VIT_17s0000g06580, V-SNARE domain-containing protein in Vitis vinifera

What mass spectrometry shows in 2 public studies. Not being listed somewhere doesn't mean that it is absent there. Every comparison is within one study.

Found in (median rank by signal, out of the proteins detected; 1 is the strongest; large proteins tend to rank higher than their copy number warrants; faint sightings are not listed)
• leaf petiole (Vitis vinifera with Grapevine red blotch virus): #1900 of 4000 (1 study)
• leaf petiole: #1900 of 3900 (1 study)

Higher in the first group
• post-veraison vs pre-veraison, in berry mesocarp of Niagara Rosada grapevine: 2.7× (n=3)
• post-veraison vs veraison, in berry mesocarp of Niagara Rosada grapevine: 1.8× (n=3)